Lymphocyte antigen 75 (ly75) in Danio rerio

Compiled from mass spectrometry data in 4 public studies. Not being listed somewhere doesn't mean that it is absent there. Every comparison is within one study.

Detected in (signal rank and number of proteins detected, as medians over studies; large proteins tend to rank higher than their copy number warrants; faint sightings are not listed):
gastrointestinal tract | rank 1100 of 1700 (1 study)
ventricle | rank 1900 of 5000 (1 study)
atrium | rank 2000 of 5300 (1 study)
sperm | rank 2200 of 4700 (1 study)

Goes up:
zebrafish PAC2 embryonic cell line cultured cells; day 28 (late stationary phase) vs day 4 (early exponential phase): 1.6x (n=3)
zebrafish PAC2 embryonic cell line cultured cells; day 18 (early stationary phase) vs day 7 (mid-exponential phase): 1.6x (n=3)